**Adtrp Androgen-dependent TFPI-regulating protein, Mus musculus [Q8C138]**

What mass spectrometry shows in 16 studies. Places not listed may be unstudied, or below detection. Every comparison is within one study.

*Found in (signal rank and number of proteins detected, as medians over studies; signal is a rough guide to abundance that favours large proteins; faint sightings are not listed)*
small intestine epithelium	no. 2600 of 4900 (1 study)
liver	no. 2900 of 5700 (13 studies, middle half 2800 to 3300)

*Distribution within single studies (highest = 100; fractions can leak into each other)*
liver 100, kidney 57, brain 5

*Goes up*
Coasy ASO vs control ASO, both on CDAHFD, in liver of mice: 1.9× (n=6)

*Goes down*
CGI-58 ASO vs control ASO, both on CDAHFD, in liver of mice fed a choline-deficient, L-amino acid-defined, high-fat diet: 1.8× (n=6)
hepatocyte Tsc1 knockout vs wild type, in livers of adult female mice after 24 h fasting: 1.3× (n=4)
hepatocyte Tsc1 knockout with RagA GTP vs wild type, in livers of adult female mice after 24 h fasting: 1.7× (n=4)

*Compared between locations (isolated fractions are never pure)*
kidney vs brain, in Mus musculus: 11× higher (n=2)
liver vs brain, in Mus musculus: 20× higher (n=2)